**grwd-1 (Glutamate-rich WD repeat-containing protein 1), Caenorhabditis elegans**

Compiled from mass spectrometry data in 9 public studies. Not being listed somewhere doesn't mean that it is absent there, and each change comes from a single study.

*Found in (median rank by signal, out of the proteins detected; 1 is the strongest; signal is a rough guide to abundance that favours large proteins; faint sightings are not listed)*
whole animal  #900 of 4700 (2 studies, 690 to 1100)
whole organism  #1300 of 5100 (3 studies, 1100 to 1800)
embryo  #820 of 1900 (1 study)
L4 larva  #1100 of 1700 (1 study)

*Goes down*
day 6 vs day 0, wild type — insoluble protein aggregates from Caenorhabditis elegans — 1.5× (n=3)
rpn-6 RNAi vs empty vector RNAi — whole day 5 adult Caenorhabditis elegans worms — quantified only in Vector RNAi (n=3)